Title: Ictidomys tridecemlineatus creatine kinase (CKM)

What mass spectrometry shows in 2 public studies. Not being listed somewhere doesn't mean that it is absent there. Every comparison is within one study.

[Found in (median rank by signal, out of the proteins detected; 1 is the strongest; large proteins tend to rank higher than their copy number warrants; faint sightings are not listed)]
* skeletal muscle fibers	rank 27 of 2600 (1 study)

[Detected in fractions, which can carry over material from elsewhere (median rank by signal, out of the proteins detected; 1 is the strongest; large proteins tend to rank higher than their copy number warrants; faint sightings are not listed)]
* quadriceps muscle, organelle-enriched fraction	rank 2 of 78 (1 study)
* heart, organelle-enriched fraction	rank 12 of 110 (1 study)